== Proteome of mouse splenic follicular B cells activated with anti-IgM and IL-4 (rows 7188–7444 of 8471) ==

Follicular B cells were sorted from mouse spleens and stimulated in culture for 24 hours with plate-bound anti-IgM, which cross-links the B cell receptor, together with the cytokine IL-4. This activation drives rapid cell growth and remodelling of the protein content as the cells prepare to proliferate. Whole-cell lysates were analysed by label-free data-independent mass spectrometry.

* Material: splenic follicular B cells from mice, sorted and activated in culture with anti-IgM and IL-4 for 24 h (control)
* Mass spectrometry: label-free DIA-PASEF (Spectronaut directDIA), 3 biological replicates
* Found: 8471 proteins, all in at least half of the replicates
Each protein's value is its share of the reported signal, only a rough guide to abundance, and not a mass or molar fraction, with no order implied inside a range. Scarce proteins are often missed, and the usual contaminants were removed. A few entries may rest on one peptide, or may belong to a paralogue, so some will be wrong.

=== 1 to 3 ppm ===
Aasdh (Beta-alanine-activating enzyme); Abhd17c (Alpha/beta hydrolase domain-containing protein 17C); Actmap (Actin maturation protease); Adam19 (Disintegrin and metalloproteinase domain-containing protein 19); Aggf1 (Angiogenic factor with G patch and FHA domains 1); Akip1 (A-kinase-interacting protein 1); Akirin1 (Akirin-1); Akirin2 (Akirin-2); Alg6 (Dolichyl pyrophosphate Man9GlcNAc2 alpha-1,3-glucosyltransferase); Alkbh1 (Nucleic acid dioxygenase ALKBH1); Alox5ap (Arachidonate 5-lipoxygenase-activating protein); Anapc13 (Anaphase-promoting complex subunit 13).
Anapc15 (Anaphase-promoting complex subunit 15); Ap5s1 (AP-5 complex subunit sigma-1); Arl6ip6 (ADP-ribosylation factor-like protein 6-interacting protein 6); Arsk (Arylsulfatase K); Arv1 (Protein ARV1); Aste1 (Single-strand DNA endonuclease ASTE1); Atg10 (Ubiquitin-like-conjugating enzyme ATG10); Atp5mc2/Atp5mc3/Atp5mc1 (ATP synthase F(0) complex subunit C2, mitochondrial); Atxn7l3 (Ataxin-7-like protein 3); Atxn7l3b (Ataxin-7-like protein 3B); Bloc1s2 (Biogenesis of lysosome-related organelles complex 1 subunit 2); Btbd1 (BTB/POZ domain-containing protein 1).
C1qtnf3 (Complement C1q tumor necrosis factor-related protein 3); C2cd2 (C2 domain-containing protein 2); Ca1 (Carbonic anhydrase 1); Cables2 (CDK5 and ABL1 enzyme substrate 2); Camkk1 (Calcium/calmodulin-dependent protein kinase kinase 1); Casp8ap2 (CASP8-associated protein 2); Castor2 (Cytosolic arginine sensor for mTORC1 subunit 2); Ccdc167 (Coiled-coil domain-containing protein 167); Ccdc28a (Q3Coiled-coil domain containing 28A); Ccdc61 (Centrosomal protein CCDC61); Ccdc82 (Coiled-coil domain-containing protein 82); Cd6 (T-cell differentiation antigen CD6).
Cd8a (T-cell surface glycoprotein CD8 alpha chain); Cdc26 (Anaphase-promoting complex subunit CDC26); Cdca7l (Cell division cycle-associated 7-like protein); Cdca8 (Borealin); Cenph (Centromere protein H); Cenpk (Centromere protein K); Cenpt (Centromere protein T); Cep170b (Centrosomal protein of 170 kDa protein B); Cep20 (Centrosomal protein 20); Chac2 (Putative glutathione-specific gamma-glutamylcyclotransferase 2); Chpf (Chondroitin sulfate synthase 2); Cit (Citron Rho-interacting kinase).
Cks1b (Cyclin-dependent kinases regulatory subunit 1); Clec2i (C-type lectin domain family 2 member I); Cmc1 (COX assembly mitochondrial protein homolog); Col1a1 (Collagen alpha-1(I) chain); Cpeb4 (Cytoplasmic polyadenylation element-binding protein 4); Crabp2 (Cellular retinoic acid-binding protein 2); Crtap (Cartilage-associated protein); Csrp2 (Cysteine and glycine-rich protein 2); Cyb5d2 (Neuferricin); Ddhd1 (Phospholipase DDHD1); Desi2 (Deubiquitinase DESI2); Dusp19 (Dual specificity protein phosphatase 19).
Dvl1 (Segment polarity protein dishevelled homolog DVL-1); Eef2kmt (Protein-lysine N-methyltransferase EEF2KMT); Emb (Embigin); Entr1 (Endosome-associated-trafficking regulator 1); Eola1 (Protein EOLA1); Ercc6l2 (DNA excision repair protein ERCC-6-like 2); Faap20 (Fanconi anemia core complex-associated protein 20); Fam111a (Serine protease FAM111A); Fam117a (Protein FAM117A); Fam222b (Protein FAM222B); Fan1 (Fanconi-associated nuclease 1); Fanca (Fanconi anemia group A protein homolog).
Fastkd1 (FAST kinase domain-containing protein 1, mitochondrial); Fastkd3 (FAST kinase domain-containing protein 3, mitochondrial); Fbxo33 (F-box only protein 33); Fbxw8 (F-box/WD repeat-containing protein 8); Fbxw9 (F8F-box and WD-40 domain protein 9); Fcgrt (IgG receptor FcRn large subunit p51); Fdx2 (Ferredoxin-2, mitochondrial); Fdxacb1 (Ferredoxin-fold anticodon-binding domain-containing protein 1 homolog); Fhip1a (FHF complex subunit HOOK-interacting protein 1A); Fhl1 (Four and a half LIM domains protein 1); Fkbpl (FK506-binding protein-like); Fscn1 (Fascin).
Fv1 (Friend virus susceptibility protein 1); Galnt10 (Polypeptide N-acetylgalactosaminyltransferase 10); Ggact (Gamma-glutamylaminecyclotransferase); Glrx2 (Glutaredoxin-2, mitochondrial); Gpatch2l (G patch domain-containing protein 2-like); Gramd1b (Protein Aster-B); Gtf3a (Transcription factor IIIA); Gzf1 (GDNF-inducible zinc finger protein 1); Harbi1 (Putative nuclease HARBI1); Herpud2 (Homocysteine-responsive endoplasmic reticulum-resident ubiquitin-like domain member 2 protein); Hide1 (Protein HIDE1); Higd1a (HIG1 domain family member 1A, mitochondrial).
Higd2a (HIG1 domain family member 2A); Hopx (Homeodomain-only protein); Hycc2 (Hyccin 2); Ifih1 (Interferon-induced helicase C domain-containing protein 1); Ift172 (Intraflagellar transport protein 172 homolog); Ift52 (Intraflagellar transport protein 52 homolog); Iigp1 (Interferon-inducible GTPase 1); Jmjd4 (2-oxoglutarate and iron-dependent oxygenase JMJD4); Jrkl (Jerky protein homolog-like); Junb (Transcription factor JunB); Kbtbd8 (Kelch repeat and BTB domain-containing protein 8); Kctd16 (BTB/POZ domain-containing protein KCTD16).
Kctd18 (E0Potassium channel tetramerisation domain containing 18); Kctd9 (BTB/POZ domain-containing protein KCTD9); Kdelr2 (ER lumen protein-retaining receptor 2); Kifap3 (Kinesin-associated protein 3); Klhl2 (Kelch-like protein 2); Klhl20 (Kelch-like protein 20); Leng9 (Leukocyte receptor cluster member 9); Lhpp (Phospholysine phosphohistidine inorganic pyrophosphate phosphatase); Lmbrd2 (G-protein coupled receptor-associated protein LMBRD2); Mafk (Transcription factor MafK); Mef2b (Myocyte-specific enhancer factor 2B); Mettl21A (Protein N-lysine methyltransferase METTL21A).
Mgme1 (Mitochondrial genome maintenance exonuclease 1); Mief2 (Mitochondrial dynamics protein MID49); Mllt3 (Protein AF-9); Mmgt2 (Membrane magnesium transporter 2); Mocs2 (Molybdopterin synthase catalytic subunit); Mpv17l2 (Mpv17-like protein 2); Mrpl42 (Large ribosomal subunit protein mL42); Mrpl57 (Large ribosomal subunit protein mL63); Mrps14 (Small ribosomal subunit protein uS14m); Msrb1 (Methionine-R-sulfoxide reductase B1); Mtf1 (Metal regulatory transcription factor 1); Mzt2 (Mitotic-spindle organizing protein 2).
Ninj1 (Ninjurin-1); Nme6 (Nucleoside diphosphate kinase 6); Nod1 (Nucleotide-binding oligomerization domain-containing protein 1); Nrif1 (Neurotrophin receptor-interacting factor 1); Nt5dc2 (A0A2I35'-nucleotidase domain containing 2); Nudt22 (Uridine diphosphate glucose pyrophosphatase NUDT22); Ogfod2 (2-oxoglutarate and iron-dependent oxygenase domain-containing protein 2); Orai3 (Protein orai-3); Ormdl1 (ORM1-like protein 1); Otud1 (OTU domain-containing protein 1); P01680 (Ig kappa chain V-IV region S107B); P33monox (Putative monooxygenase p33MONOX).
Pde4b (B1Phosphodiesterase); Pde7a (High affinity 3',5'-cyclic-AMP phosphodiesterase 7A); Pdss2 (All trans-polyprenyl-diphosphate synthase PDSS2); Pfkm (ATP-dependent 6-phosphofructokinase, muscle type); Plekhb2 (Pleckstrin homology domain-containing family B member 2); Plekhm3 (Pleckstrin homology domain-containing family M member 3); Plk4 (Serine/threonine-protein kinase PLK4); Pnrc1 (Q3Proline-rich nuclear receptor coactivator 1); Polr3g (DNA-directed RNA polymerase III subunit RPC7); Pomt1 (Protein O-mannosyl-transferase 1); Pomt2 (Protein O-mannosyl-transferase 2); Pou2af1 (POU domain class 2-associating factor 1).
Ppp2r5b (Serine/threonine-protein phosphatase 2A 56 kDa regulatory subunit beta isoform); Ppt2 (Lysosomal thioesterase PPT2); Pradc1 (Protease-associated domain-containing protein 1); Prkch (Protein kinase C eta type); Prpf40b (Pre-mRNA-processing factor 40 homolog B); Pstk (L-seryl-tRNA(Sec) kinase); Q8BN57 (Protein C3orf33 homolog); Q8R092 (Protein C1orf43 homolog); Q9CX25 (Uncharacterized protein C10orf143 homolog); Qpctl (Glutaminyl-peptide cyclotransferase-like protein); Qser1 (Glutamine and serine-rich protein 1); Rab40c (Ras-related protein Rab-40C).
Rad51 (DNA repair protein RAD51 homolog 1); Rap1gap2 (Rap1 GTPase-activating protein 2); Rbis (Ribosomal biogenesis factor); Rbm18 (Probable RNA-binding protein 18); Rbm48 (RNA-binding protein 48); Rbpms (RNA-binding protein with multiple splicing); Rcn3 (Reticulocalbin-3); Rcor3 (REST corepressor 3); Rffl (E3 ubiquitin-protein ligase rififylin); Rmi2 (RecQ-mediated genome instability protein 2); Rnase6 (Ribonuclease K6); Rnasel (2-5A-dependent ribonuclease).
Rnf167 (E3 ubiquitin-protein ligase RNF167); Rnft1 (E3 ubiquitin-protein ligase RNFT1); Rsad1 (Radical S-adenosyl methionine domain-containing protein 1, mitochondrial); S100a8 (Protein S100-A8); Scand1 (Q2M4SCAN domain-containing 1); Sco1 (Protein SCO1 homolog, mitochondrial); Serpina6 (Corticosteroid-binding globulin); Serpini1 (Neuroserpin); Setbp1 (SET-binding protein); Slc25a26 (Mitochondrial S-adenosylmethionine carrier protein); Slc25a29 (Mitochondrial basic amino acids transporter); Slc25a38 (Mitochondrial glycine transporter).
Slc25a42 (Mitochondrial coenzyme A transporter SLC25A42); Slc25a44 (Solute carrier family 25 member 44); Slc26a11 (Sodium-independent sulfate anion transporter); Slc30a1 (Proton-coupled zinc antiporter SLC30A1); Slc35d2 (Nucleotide sugar transporter SLC35D2); Slc38a7 (Sodium-coupled neutral amino acid transporter 7); Slc39a6 (Zinc transporter ZIP6); Slc66a2 (Solute carrier family 66 member 2); Smpdl3a (Cyclic GMP-AMP phosphodiesterase SMPDL3A); Snapc1 (snRNA-activating protein complex subunit 1); Snapc3 (snRNA-activating protein complex subunit 3); Snrnp48 (U11/U12 small nuclear ribonucleoprotein 48 kDa protein).
Snx14 (Sorting nexin-14); Snx16 (Sorting nexin-16); Sppl3 (Signal peptide peptidase-like 3); Sptbn2 (Q3Spectrin beta chain); Srrd (SRR1-like protein); St3gal2 (CMP-N-acetylneuraminate-beta-galactosamide-alpha-2,3-sialyltransferase 2); St8sia4 (CMP-N-acetylneuraminate-poly-alpha-2,8-sialyltransferase); Stx11 (Syntaxin-11); Sumo3 (Small ubiquitin-related modifier 3); Swsap1 (ATPase SWSAP1); Syce2 (Synaptonemal complex central element protein 2); Tax1bp3 (Tax1-binding protein 3).
TCAIM (T-cell activation inhibitor, mitochondrial); Tet3 (Methylcytosine dioxygenase TET3); Tmed1 (Transmembrane emp24 domain-containing protein 1); Tmem101 (Transmembrane protein 101); Tmem179b (Transmembrane protein 179B); Tmem222 (Transmembrane protein 222); Tmem35b (Transmembrane protein 35B); Tnfrsf13c (Tumor necrosis factor receptor superfamily member 13C); Tnfrsf18 (Tumor necrosis factor receptor superfamily member 18); Togaram1 (TOG array regulator of axonemal microtubules protein 1); Topors (E3 ubiquitin-protein ligase Topors); Tor4a (Torsin-4A).
Tp53bp2 (Apoptosis-stimulating of p53 protein 2); Tpm2 (Tropomyosin beta chain); Treml2 (Trem-like transcript 2 protein); Trim37 (E3 ubiquitin-protein ligase TRIM37); Ttn (Titin); Tulp3 (Tubby-related protein 3); Ube2w (Ubiquitin-conjugating enzyme E2 W); Ubiad1 (UbiA prenyltransferase domain-containing protein 1); Unc50 (Protein unc-50 homolog); Uqcc4 (Ubiquinol-cytochrome c reductase complex assembly factor 4); Usp20 (Ubiquitin carboxyl-terminal hydrolase 20); Vamp5 (Vesicle-associated membrane protein 5).
Vma12 (Vacuolar ATPase assembly protein VMA12); Whamm (WASP homolog-associated protein with actin, membranes and microtubules); Wipf2 (WAS/WASL-interacting protein family member 2); Yaf2 (YY1-associated factor 2); Zbtb24 (Zinc finger and BTB domain-containing protein 24); Zbtb25 (G3Zinc finger and BTB domain containing 25); Zbtb44 (Zinc finger and BTB domain-containing protein 44); Zc3h6 (Zinc finger CCCH domain-containing protein 6); Zcchc18 (Zinc finger CCHC domain-containing protein 18); Zdhhc18 (Palmitoyltransferase ZDHHC18); Zfat (Zinc finger protein ZFAT); Zfp1 (Zinc finger protein 1).
Zfp36l2 (mRNA decay activator protein ZFP36L2); Znf672 (Zinc finger protein 672); Znrf1 (E3 ubiquitin-protein ligase ZNRF1); Zscan22 (Q8Zinc finger and SCAN domain containing 22); Zxdb (Zinc finger X-linked protein ZXDB).